**TMEM121B, Transmembrane protein 121B in Homo sapiens [Q9BXQ6]**

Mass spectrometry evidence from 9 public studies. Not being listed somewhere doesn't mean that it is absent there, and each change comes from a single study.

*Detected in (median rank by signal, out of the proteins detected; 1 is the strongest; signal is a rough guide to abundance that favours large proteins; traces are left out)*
spleen | #1800 of 3200 (1 study)
entorhinal cortex | #2900 of 4800 (1 study)
perirhinal cortex | #3100 of 4900 (1 study)
cerebral cortex | #3500 of 6100 (2 studies, 3300 to 3600)
CA1 region of hippocampus | #3400 of 5300 (1 study)
COR-L24 cells | #5600 of 8500 (1 study)
iPSC-derived dopaminergic neurons | #6000 of 8800 (1 study)

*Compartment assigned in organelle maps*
plasma membrane | iNeurons

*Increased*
human neural stem cells differentiated in culture for 14 days vs human neural stem cells in culture; 14 days of differentiation (PBS) vs undifferentiated: quantified only in PBS (n=3)
human KOLF2.1J iPSCs differentiated into neurons in culture; day 10 of neuronal differentiation vs undifferentiated iPSCs: quantified only in day 10 (n=5)
human KOLF2.1J iPSCs differentiated into neurons in culture; day 14 of neuronal differentiation vs undifferentiated iPSCs: quantified only in day 14 (n=5)
human KOLF2.1J iPSCs differentiated into neurons in culture; day 21 of neuronal differentiation vs undifferentiated iPSCs: quantified only in day 21 (n=5)
human KOLF2.1J iPSCs differentiated into neurons in culture; day 28 of neuronal differentiation vs undifferentiated iPSCs: quantified only in day 28 (n=5)